**rpoB (DNA-directed RNA polymerase subunit beta) in Proteus mirabilis [B4EYU9]**

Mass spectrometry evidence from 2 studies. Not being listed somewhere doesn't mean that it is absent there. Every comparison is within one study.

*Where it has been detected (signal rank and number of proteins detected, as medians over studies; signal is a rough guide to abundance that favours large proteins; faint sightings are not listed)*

- cultured cells; no. 18 of 1700 (1 study)
- biofilm (Proteus mirabilis with Escherichia coli); no. 63 of 5300 (1 study)
- biofilm (Proteus mirabilis with Escherichia coli with Enterococcus faecalis); no. 74 of 5700 (1 study)
- biofilm (Proteus mirabilis with Enterococcus faecalis); no. 86 of 5000 (1 study)